== Gallus gallus Uncharacterized protein (CCNDBP1) [F1NFC4] ==

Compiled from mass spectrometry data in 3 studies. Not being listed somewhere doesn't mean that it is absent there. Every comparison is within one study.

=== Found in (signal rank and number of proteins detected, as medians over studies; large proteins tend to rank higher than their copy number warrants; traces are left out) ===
• DT40 cells | #2800 of 4100 (1 study)
• midbrain | #3600 of 5800 (1 study)

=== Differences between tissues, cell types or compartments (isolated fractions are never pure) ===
• Gallus gallus embryo cells | migrasomes (collagen) vs cell body | 1.3x lower (n=3)
• Gallus gallus embryo cells | migrasomes (trypsin) vs cell body | 1.3x lower (n=2)